BT_4554, Purine nucleoside phosphorylase II, Bacteroides thetaiotaomicron [Q89Z23]

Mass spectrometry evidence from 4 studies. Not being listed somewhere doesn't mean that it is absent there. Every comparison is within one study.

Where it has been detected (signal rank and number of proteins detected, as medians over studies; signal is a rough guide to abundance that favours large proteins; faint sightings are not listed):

* cultured cells (Bacteroides thetaiotaomicron with Agathobacter rectalis) — no. 290 of 2000 (1 study)
* cultured cells — no. 320 of 1900 (4 studies, 250 to 380)

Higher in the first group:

* BT1221 (G6PDH) deletion vs wild type [whole cells of Bacteroides thetaiotaomicron VPI-5482]: 1.6× (n=6)
* rokA (glucokinase) deletion vs wild type [whole cells of Bacteroides thetaiotaomicron VPI-5482]: 1.5× (n=5)

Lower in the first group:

* ppGpp0 in rokA deletion vs rokA deletion alone [whole cells of Bacteroides thetaiotaomicron VPI-5482]: 1.6× (n=5)